# ran-1, GTP-binding nuclear protein ran-1 in Caenorhabditis elegans

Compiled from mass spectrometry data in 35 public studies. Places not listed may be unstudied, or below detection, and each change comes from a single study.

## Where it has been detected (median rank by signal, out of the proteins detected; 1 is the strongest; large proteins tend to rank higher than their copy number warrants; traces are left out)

- gravid adult; #100 of 3400 (1 study)
- embryo; #100 of 1900 (1 study)
- whole organism; #160 of 3800 (7 studies, 50 to 460)
- whole body; #230 of 4900 (10 studies, middle half 200 to 250)
- L4 larva; #260 of 3800 (2 studies, 230 to 290)
- whole animal; #310 of 4700 (4 studies, 220 to 350)
- germline; #130 of 720 (1 study)
- dauer larva; #270 of 3100 (1 study)
- gonad; #250 of 2500 (1 study)
- larva; #310 of 3300 (1 study)
- whole worm; #220 of 1400 (1 study)
- young adult; #330 of 3000 (4 studies, 230 to 590)
- adult worm; #300 of 2100 (1 study)
- intestine; #640 of 2100 (1 study)

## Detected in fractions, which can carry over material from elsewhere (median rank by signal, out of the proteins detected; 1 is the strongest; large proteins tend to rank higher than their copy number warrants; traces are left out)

- whole-animal lysate, insoluble fraction; #110 of 2700 (1 study)
- whole-animal lysate, soluble fraction; #210 of 4000 (1 study)
- whole animal, insoluble fraction; #410 of 3900 (1 study)
- L4 larva, mitochondria; #550 of 5900 (1 study)

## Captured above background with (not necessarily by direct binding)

- LIN-40::MYC pull-down vs untagged N2 control, in anti-MYC immunoprecipitates from embryo extracts of Caenorhabditis elegans: 3.5× (n=4)
- TurboID::PRG-1 pull-down vs TurboID::PIE-1 3'UTR control, in TurboID proximity-labelling pull-downs from adult Caenorhabditis elegans: 3.2× (n=3)
- TurboID::NPP-14 pull-down vs TurboID::PIE-1 3'UTR control, in TurboID proximity-labelling pull-downs from adult Caenorhabditis elegans: 2.3× (n=3)

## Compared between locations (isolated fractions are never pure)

- gonad vs intestine, single-worm tissue, in Caenorhabditis elegans: 2.7× higher (n=6)
- gonad vs intestine, tissue pooled from five worms, in Caenorhabditis elegans: 2× higher (n=4)
- gonad vs intestine, in Caenorhabditis elegans: 4.5× higher (n=3)